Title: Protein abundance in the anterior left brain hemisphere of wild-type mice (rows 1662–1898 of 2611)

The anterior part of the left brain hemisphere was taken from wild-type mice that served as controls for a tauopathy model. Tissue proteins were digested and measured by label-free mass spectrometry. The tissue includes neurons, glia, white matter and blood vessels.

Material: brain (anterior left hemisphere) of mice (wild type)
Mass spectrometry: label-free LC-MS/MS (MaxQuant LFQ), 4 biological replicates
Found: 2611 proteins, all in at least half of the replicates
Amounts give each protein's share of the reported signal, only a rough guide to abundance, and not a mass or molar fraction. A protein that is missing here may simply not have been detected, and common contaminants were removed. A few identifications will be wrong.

Rank	Gene name	Description	Abundance (ppm)	Detected in
1662	Ptms	Parathymosin	61	4/4
1663	Csde1	Cold shock domain-containing protein E1	61	4/4
1664	Abhd12	Lysophosphatidylserine lipase ABHD12	61	4/4
1665	Ppp1r12a	Protein phosphatase 1 regulatory subunit 12A	61	4/4
1666	Cat	Catalase	61	4/4
1667	Q8C3W1	Uncharacterized protein C1orf198 homolog	61	4/4
1668	Slc32a1	Vesicular inhibitory amino acid transporter	61	4/4
1669	Pten	Phosphatidylinositol 3,4,5-trisphosphate 3-phosphatase and dual-specificity protein phosphatase PTEN	61	4/4
1670	Cyth2	Cytohesin-2	61	4/4
1671	Pfdn5	Prefoldin subunit 5	61	4/4
1672	Fermt2	Fermitin family homolog 2	61	4/4
1673	Inpp1	Inositol polyphosphate 1-phosphatase	61	4/4
1674	Gria3	Glutamate receptor	60	4/4
1675	Ptgr2	Prostaglandin reductase 2	60	4/4
1676	Sort1	Sortilin	60	3/4
1677	Hspb1	Heat shock protein beta-1	60	4/4
1678	Eftud2	116 kDa U5 small nuclear ribonucleoprotein component	60	4/4
1679	Gamt	Guanidinoacetate N-methyltransferase	60	4/4
1680	Hspg2	Basement membrane-specific heparan sulfate proteoglycan core protein	60	4/4
1681	Camk2n1	Calcium/calmodulin-dependent protein kinase II inhibitor 1	60	4/4
1682	Necab2	N-terminal EF-hand calcium-binding protein 2	60	4/4
1683	Exoc8	Exocyst complex component 8	60	4/4
1684	Acot11	Acyl-coenzyme A thioesterase 11	60	4/4
1685	Dlgap3	Disks large-associated protein 3	60	4/4
1686	Rnpep	Aminopeptidase B	60	4/4
1687	Celf2	CUGBP Elav-like family member 2	60	4/4
1688	Acad9	Complex I assembly factor ACAD9, mitochondrial	60	4/4
1689	Shank1	SH3 and multiple ankyrin repeat domains protein 1	59	4/4
1690	Pmpca	Mitochondrial-processing peptidase subunit alpha	59	4/4
1691	Sptbn4	Spectrin beta chain	59	4/4
1692	Afg3l2	Mitochondrial inner membrane m-AAA protease component AFG3L2	59	4/4
1693	Gng12	Guanine nucleotide-binding protein G(I)/G(S)/G(O) subunit gamma-12	59	3/4
1694	Ptgds	Prostaglandin-H2 D-isomerase	59	3/4
1695	Mecr	Enoyl-[acyl-carrier-protein] reductase, mitochondrial	59	4/4
1696	Sdcbp	Syntenin-1	59	4/4
1697	Btf3	Transcription factor BTF3	59	4/4
1698	Rap2a	Ras-related protein Rap-2a	59	4/4
1699	Arpin	Arpin	59	4/4
1700	Dhrs1	Dehydrogenase/reductase SDR family member 1	59	4/4
1701	Atad3a	ATPase family AAA domain-containing protein 3A	59	4/4
1702	Snx4	Sorting nexin-4	59	4/4
1703	Ap3s1	AP-3 complex subunit sigma-1	59	4/4
1704	Rgs14	Regulator of G-protein signaling 14	59	4/4
1705	Tra2a	Transformer-2 protein homolog alpha	59	4/4
1706	Tmem30a	Cell cycle control protein 50A	59	4/4
1707	Ccny	Cyclin-Y	59	4/4
1708	Eif4g1	Eukaryotic translation initiation factor 4 gamma 1	59	4/4
1709	Ufc1	Ubiquitin-fold modifier-conjugating enzyme 1	59	4/4
1710	Rpl19	Large ribosomal subunit protein eL19	59	3/4
1711	Arcn1	Coatomer subunit delta	59	4/4
1712	Copb1	Coatomer subunit beta	58	4/4
1713	Lsm2	U6 snRNA-associated Sm-like protein LSm2	58	4/4
1714	Ccar2	Cell cycle and apoptosis regulator protein 2	58	4/4
1715	Pak3	Serine/threonine-protein kinase PAK 3	58	4/4
1716	Safb	Scaffold attachment factor B1	58	3/4
1717	Eea1	Early endosome antigen 1	58	4/4
1718	Rpl18	Large ribosomal subunit protein eL18	58	4/4
1719	Cmas	N-acylneuraminate cytidylyltransferase	58	4/4
1720	Hdhd3	Haloacid dehalogenase-like hydrolase domain-containing protein 3	58	4/4
1721	Trim3	Tripartite motif-containing protein 3	58	4/4
1722	Exoc3	Exocyst complex component 3	58	4/4
1723	Me2	NAD-dependent malic enzyme, mitochondrial	58	4/4
1724	Armt1	Damage-control phosphatase ARMT1	58	4/4
1725	Eif3d	Eukaryotic translation initiation factor 3 subunit D	58	4/4
1726	Nagk	N-acetyl-D-glucosamine kinase	58	4/4
1727	Arsb	Arylsulfatase B	58	4/4
1728	Brcc3	Lys-63-specific deubiquitinase BRCC36	58	3/4
1729	Pycr2	Pyrroline-5-carboxylate reductase 2	58	4/4
1730	Gcsh	Glycine cleavage system H protein, mitochondrial	58	3/4
1731	Tmx3	Protein disulfide-isomerase TMX3	58	4/4
1732	Fam136a	Protein FAM136A	57	4/4
1733	Gna13	Guanine nucleotide-binding protein subunit alpha-13	57	4/4
1734	Gpt	Alanine aminotransferase 1	57	3/4
1735	Macf1	Microtubule-actin cross-linking factor 1, isoforms 1/2/3/4	57	4/4
1736	Bzw1	eIF5-mimic protein 2	57	4/4
1737	Clic4	Chloride intracellular channel protein 4	57	4/4
1738	Ankrd63	Ankyrin repeat domain-containing protein 63	57	3/4
1739	Nudt21	Cleavage and polyadenylation specificity factor subunit 5	57	4/4
1740	Gabra1	Gamma-aminobutyric acid receptor subunit alpha-1	57	4/4
1741	Serpina3k	Serine protease inhibitor A3K	57	3/4
1742	Timm8b	Mitochondrial import inner membrane translocase subunit Tim8 B	57	4/4
1743	Hsd17b12	Very-long-chain 3-oxoacyl-CoA reductase	57	4/4
1744	Ap1g1	AP-1 complex subunit gamma-1	57	4/4
1745	Acbd6	Acyl-CoA-binding domain-containing protein 6	57	4/4
1746	Tsg101	Tumor susceptibility gene 101 protein	57	4/4
1747	Scamp3	Secretory carrier-associated membrane protein 3	57	4/4
1748	Pfas	Phosphoribosylformylglycinamidine synthase	57	4/4
1749	Pitpnc1	Cytoplasmic phosphatidylinositol transfer protein 1	57	4/4
1750	Aip	AH receptor-interacting protein	57	4/4
1751	Fubp1	Far upstream element-binding protein 1	56	4/4
1752	Kars1	Lysine--tRNA ligase	56	4/4
1753	Pitpnm2	Membrane-associated phosphatidylinositol transfer protein 2	56	4/4
1754	Gcdh	Glutaryl-CoA dehydrogenase, mitochondrial	56	4/4
1755	Ppm1g	Protein phosphatase 1G	56	4/4
1756	Wipi2	WD repeat domain phosphoinositide-interacting protein 2	56	4/4
1757	Prune1	Exopolyphosphatase PRUNE1	56	4/4
1758	Itsn1	Intersectin-1	56	4/4
1759	Sccpdh	Saccharopine dehydrogenase-like oxidoreductase	56	4/4
1760	Ckap5	Cytoskeleton-associated protein 5	56	4/4
1761	Chordc1	Cysteine and histidine-rich domain-containing protein 1	55	4/4
1762	Upf1	Regulator of nonsense transcripts 1	55	4/4
1763	Cul5	Cullin-5	55	4/4
1764	Mccc1	Methylcrotonoyl-CoA carboxylase subunit alpha, mitochondrial	55	3/4
1765	Hdlbp	Vigilin	55	4/4
1766	Clip1	CAP-Gly domain-containing linker protein 1	55	4/4
1767	Pck2	Phosphoenolpyruvate carboxykinase [GTP], mitochondrial	55	4/4
1768	Ache	Acetylcholinesterase	55	3/4
1769	Fgb	Fibrinogen beta chain	55	4/4
1770	Srsf4	Serine/arginine-rich splicing factor 4	55	3/4
1771	Clstn1	Calsyntenin-1	55	3/4
1772	Hdac2	Histone deacetylase 2	55	3/4
1773	Acot9/Acot10	Acyl-coenzyme A thioesterase 9, mitochondrial	55	4/4
1774	Gabbr1	Gamma-aminobutyric acid type B receptor subunit 1	55	3/4
1775	Mtmr1	Phosphatidylinositol-3-phosphate phosphatase MTMR1	55	4/4
1776	Vcpip1	Deubiquitinating protein VCPIP1	55	4/4
1777	Aimp1	Aminoacyl tRNA synthase complex-interacting multifunctional protein 1	55	4/4
1778	Nln	Neurolysin, mitochondrial	55	4/4
1779	Wasl	Actin nucleation-promoting factor WASL	54	4/4
1780	Cdc42bpb	Serine/threonine-protein kinase MRCK beta	54	4/4
1781	Fxr2	RNA-binding protein FXR2	54	4/4
1782	Pcyox1l	Prenylcysteine oxidase 1-like	54	3/4
1783	Rpl38	Large ribosomal subunit protein eL38	54	4/4
1784	Wdr54	WD repeat-containing protein 54	54	4/4
1785	Map1s	Microtubule-associated protein 1S	54	4/4
1786	Arfip2	Arfaptin-2	54	4/4
1787	Cyld	Ubiquitin carboxyl-terminal hydrolase CYLD	54	4/4
1788	Lsm5	U6 snRNA-associated Sm-like protein LSm5	54	4/4
1789	Sf3b2	Splicing factor 3B subunit 2	54	4/4
1790	Magi2	Membrane-associated guanylate kinase, WW and PDZ domain-containing protein 2	54	4/4
1791	Tars3	Threonine--tRNA ligase 2, cytoplasmic	54	3/4
1792	Gng7	Guanine nucleotide-binding protein G(I)/G(S)/G(O) subunit gamma-7	53	4/4
1793	Gnal	Guanine nucleotide-binding protein G(olf) subunit alpha	53	3/4
1794	Eif3l	Eukaryotic translation initiation factor 3 subunit L	53	4/4
1795	Tfam	Transcription factor A, mitochondrial	53	4/4
1796	Suclg2	Succinate--CoA ligase [GDP-forming] subunit beta, mitochondrial	53	4/4
1797	Timm29	Mitochondrial import inner membrane translocase subunit Tim29	53	4/4
1798	Btbd17	BTB/POZ domain-containing protein 17	53	4/4
1799	Cars1	Cysteine--tRNA ligase, cytoplasmic	53	4/4
1800	Hook3	Protein Hook homolog 3	53	4/4
1801	Pdcd10	Programmed cell death protein 10	53	4/4
1802	Llgl1	Lethal(2) giant larvae protein homolog 1	53	4/4
1803	Stxbp5l	Syntaxin-binding protein 5-like	53	3/4
1804	Myo1d	Unconventional myosin-Id	53	4/4
1805	Vps4a	Vacuolar protein sorting-associated protein 4A	53	4/4
1806	Snx5	Sorting nexin-5	53	4/4
1807	Ggt7	Glutathione hydrolase 7	53	4/4
1808	Skt	Sickle tail protein	53	4/4
1809	Plin3	Perilipin-3	53	4/4
1810	Mecp2	Methyl-CpG-binding protein 2	53	3/4
1811	Nisch	Nischarin	53	4/4
1812	Agrn	Agrin	52	4/4
1813	Ykt6	Synaptobrevin homolog YKT6	52	4/4
1814	Bola2	BolA-like protein 2	52	4/4
1815	Rabep1	Rab GTPase-binding effector protein 1	52	4/4
1816	Ube3a	Ubiquitin-protein ligase E3A	52	4/4
1817	Ilf3	Interleukin enhancer-binding factor 3	52	4/4
1818	Nudcd3	NudC domain-containing protein 3	52	4/4
1819	Trio	Triple functional domain protein	52	4/4
1820	Cdc42ep4	Cdc42 effector protein 4	52	3/4
1821	Strn3	Striatin-3	52	4/4
1822	Calcoco1	Calcium-binding and coiled-coil domain-containing protein 1	52	4/4
1823	Gabarapl1	Gamma-aminobutyric acid receptor-associated protein-like 1	52	4/4
1824	Ces1c	Carboxylesterase 1C	52	4/4
1825	Trim9	E3 ubiquitin-protein ligase TRIM9	52	4/4
1826	Scn2a	Sodium channel protein type 2 subunit alpha	52	4/4
1827	Dip2c	Dip2c protein	52	2/4
1828	Camkk2	Calcium/calmodulin-dependent protein kinase kinase 2	52	4/4
1829	Carm1	Histone-arginine methyltransferase CARM1	52	4/4
1830	Kcmf1	E3 ubiquitin-protein ligase KCMF1	52	4/4
1831	Camkk1	Calcium/calmodulin-dependent protein kinase kinase 1	52	4/4
1832	Bpgm	Bisphosphoglycerate mutase	52	4/4
1833	Tpr	Nucleoprotein TPR	52	4/4
1834	Trappc6b	Trafficking protein particle complex subunit 6B	52	4/4
1835	Cacna2d3	Voltage-dependent calcium channel subunit alpha-2/delta-3	51	4/4
1836	Emd	Emerin	51	4/4
1837	Rpl24	Large ribosomal subunit protein eL24	51	4/4
1838	Fkbp8	Peptidyl-prolyl cis-trans isomerase FKBP8	51	4/4
1839	Srgap3	SLIT-ROBO Rho GTPase-activating protein 3	51	4/4
1840	Scg5	Neuroendocrine protein 7B2	51	4/4
1841	Srgap2	SLIT-ROBO Rho GTPase-activating protein 2	51	4/4
1842	Numbl	Numb-like protein	51	4/4
1843	M6pr	Cation-dependent mannose-6-phosphate receptor	51	3/4
1844	Gnpda2	Glucosamine-6-phosphate deaminase 2	51	3/4
1845	Tnks1bp1	182 kDa tankyrase-1-binding protein	51	3/4
1846	Acin1	Apoptotic chromatin condensation inducer in the nucleus	51	4/4
1847	Nceh1	Neutral cholesterol ester hydrolase 1	51	4/4
1848	Copg1	Coatomer subunit gamma-1	51	3/4
1849	Endod1	Endonuclease domain-containing 1 protein	51	4/4
1850	Acadvl	Very long-chain specific acyl-CoA dehydrogenase, mitochondrial	51	4/4
1851	C2cd2l	Phospholipid transfer protein C2CD2L	51	4/4
1852	Lingo1	Leucine-rich repeat and immunoglobulin-like domain-containing nogo receptor-interacting protein 1	51	4/4
1853	Irgq	Immunity-related GTPase family Q protein	51	4/4
1854	Padi2	Protein-arginine deiminase type-2	51	3/4
1855	Clint1	Clathrin interactor 1	51	4/4
1856	Fgg	Fibrinogen gamma chain	51	4/4
1857	Ube2k	Ubiquitin-conjugating enzyme E2 K	51	4/4
1858	Htra2	Serine protease HTRA2, mitochondrial	51	3/4
1859	Scfd1	Sec1 family domain-containing protein 1	51	4/4
1860	Lgals1	Galectin-1	51	3/4
1861	Ppp2r2d	Serine/threonine-protein phosphatase 2A 55 kDa regulatory subunit B delta isoform	51	3/4
1862	Grin1	Glutamate receptor ionotropic, NMDA 1	51	4/4
1863	Apba1	Amyloid-beta A4 precursor protein-binding family A member 1	50	4/4
1864	Aamdc	Mth938 domain-containing protein	50	4/4
1865	Dazap1	DAZ-associated protein 1	50	4/4
1866	Mcrip1	Mapk-regulated corepressor-interacting protein 1	50	4/4
1867	Aplp2	Amyloid beta precursor like protein 2	50	4/4
1868	Lamtor2	Ragulator complex protein LAMTOR2	50	4/4
1869	Smap2	Stromal membrane-associated protein 2	50	4/4
1870	Gucy1a2	Guanylate cyclase	50	4/4
1871	Cyfip1	Cytoplasmic FMR1-interacting protein 1	50	4/4
1872	Gsto1	Glutathione S-transferase omega-1	50	4/4
1873	Tmed10	Transmembrane emp24 domain-containing protein 10	50	4/4
1874	Copb2	Coatomer subunit beta'	50	4/4
1875	Mccc2	Methylcrotonoyl-CoA carboxylase beta chain, mitochondrial	50	4/4
1876	Lrrc47	Leucine-rich repeat-containing protein 47	50	4/4
1877	Sipa1l1	Signal-induced proliferation-associated 1-like protein 1	50	3/4
1878	Acads	Short-chain specific acyl-CoA dehydrogenase, mitochondrial	50	4/4
1879	Plcl1	Inactive phospholipase C-like protein 1	50	4/4
1880	Vps51	Vacuolar protein sorting-associated protein 51 homolog	50	4/4
1881	Iqsec3	IQ motif and SEC7 domain-containing protein 3	50	3/4
1882	Rgs10	Regulator of G-protein signaling 10	50	4/4
1883	Snrpd2	Small nuclear ribonucleoprotein Sm D2	50	4/4
1884	Katnal1	Katanin p60 ATPase-containing subunit A-like 1	50	4/4
1885	Huwe1	E3 ubiquitin-protein ligase HUWE1	49	4/4
1886	Sdr39u1	Epimerase family protein SDR39U1	49	4/4
1887	Kpna3	Importin subunit alpha-4	49	4/4
1888	Slc4a7	Sodium bicarbonate cotransporter 3	49	3/4
1889	Snrpn/Snrpb	Small nuclear ribonucleoprotein-associated protein N	49	4/4
1890	Dlgap1	Disks large-associated protein 1	49	3/4
1891	Copa	Coatomer subunit alpha	49	4/4
1892	Xpo7	Exportin-7	49	4/4
1893	Rae1	mRNA export factor	49	3/4
1894	Arl6ip5	PRA1 family protein 3	49	4/4
1895	Cttnbp2	Cortactin-binding protein 2	49	4/4
1896	Ptgr3	Prostaglandin reductase-3	49	4/4
1897	Rimbp2	RIMS-binding protein 2	49	4/4
1898	Fkbp3	Peptidyl-prolyl cis-trans isomerase FKBP3	49	4/4